## Sus scrofa Succinate dehydrogenase [ubiquinone] iron-sulfur subunit, mitochondrial (SDHB) [Q007T0]

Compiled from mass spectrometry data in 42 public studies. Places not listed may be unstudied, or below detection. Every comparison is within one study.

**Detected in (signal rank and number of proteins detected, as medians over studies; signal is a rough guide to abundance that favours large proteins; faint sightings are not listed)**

* left ventricle  no. 100 of 5000 (1 study)
* right ventricle  no. 110 of 5000 (1 study)
* right atrium  no. 120 of 5200 (1 study)
* left atrium  no. 130 of 5200 (1 study)
* proximal colon  no. 170 of 3500 (1 study)
* longissimus dorsi muscle  no. 200 of 5100 (1 study)
* anterior pituitary cells  no. 240 of 6400 (1 study)
* duodenum  no. 180 of 3500 (1 study)
* heart left ventricle  no. 150 of 2400 (2 studies, 140 to 160)
* pancreatic ductal organoids  no. 340 of 8300 (1 study)
* heart  no. 160 of 1700 (3 studies, 56 to 220)
* pancreas  no. 350 of 6500 (2 studies, 130 to 570)
* liver  no. 280 of 3700 (2 studies, 200 to 360)
* kidney  no. 260 of 3300 (1 study)
* stomach pylorus  no. 270 of 3000 (1 study)
* sperm  no. 210 of 1800 (1 study)
* caudate nucleus  no. 370 of 5100 (1 study)
* distal colon  no. 310 of 3200 (1 study)
* ileum  no. 320 of 3300 (1 study)
* heart  no. 220 of 1400 (1 study)
* stomach fundus  no. 290 of 2400 (1 study)
* cerebral cortex  no. 410 of 4600 (1 study)
* sperm  no. 250 of 1700 (1 study)
* granulosa cells  no. 400 of 3700 (2 studies, 310 to 490)
* vocal fold  no. 280 of 1600 (1 study)
* glomerulus  no. 270 of 1400 (1 study)
* skeletal muscle  no. 310 of 1800 (4 studies, 150 to 450)
* jejunum  no. 540 of 3500 (1 study)
* skeletal muscle (thigh)  no. 380 of 1700 (1 study)
* skeletal muscle (upper arm)  no. 380 of 1600 (1 study)
* artery  no. 460 of 2100 (1 study)
* biceps femoris muscle  no. 300 of 910 (1 study)
* endometrium  no. 780 of 5100 (1 study)
* liver  no. 430 of 1500 (1 study)
* triceps brachii muscle  no. 340 of 950 (1 study)
* lung  no. 750 of 4200 (2 studies, 530 to 960)
* pituitary gland  no. 940 of 6400 (1 study)
* lung  no. 800 of 4600 (1 study)
* cecum  no. 730 of 3500 (1 study)
* peripheral blood mononuclear cells  no. 650 of 2800 (1 study)
* skeletal muscle  no. 350 of 780 (1 study)
* breast  no. 580 of 2200 (1 study)
* adenohypophysis  no. 780 of 2600 (1 study)
* airway leukocytes  no. 920 of 2400 (1 study)
* jejunum  no. 690 of 1300 (1 study)
* fermented sausage (Sus scrofa with Lactococcus lactis)  no. 860 of 1900 (1 study)
* lung upper lobe  no. 1100 of 2900 (1 study)
* lung lower lobe  no. 1200 of 3200 (1 study)
* small intestine submucosa  no. 760 of 1300 (1 study)
* muscle satellite cells  no. 1100 of 2700 (1 study)
* jejunum (Sus scrofa domesticus with Porcine epidemic diarrhea virus)  no. 850 of 1300 (1 study)
* IPEC-J2 cells (Sus scrofa with Salmonella enterica)  no. 1100 of 2100 (1 study)

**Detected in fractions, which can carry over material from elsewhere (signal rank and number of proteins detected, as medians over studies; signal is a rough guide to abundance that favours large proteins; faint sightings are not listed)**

* liver, microsomes  no. 200 of 1000 (2 studies, 55 to 340)
* gastric parietal cells, stimulation-associated vesicles  no. 310 of 2400 (1 study)
* gastric parietal cells, tubulovesicles  no. 390 of 2400 (1 study)
* liver, microsomes  no. 400 of 1600 (1 study)
* artery, decellularized extracellular matrix  no. 590 of 2400 (1 study)

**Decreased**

* PEDV infection vs uninfected control — jejunum of 7-day-old piglets — 1.6× (n=7)
* DMD exon 52 deletion vs wild type, younger than 1 week — skeletal muscle of domestic pigs — 1.8× (n=4)
* Duchenne muscular dystrophy model (DMD exon 52 deletion) vs wild type — skeletal muscle (tibialis cranialis) of 3.5-month-old pigs — 2.8× (n=3)

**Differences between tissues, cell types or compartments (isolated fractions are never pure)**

* jejunum vs proximal colon — gastrointestinal mucus of adult pig — 1.3× higher (n=3)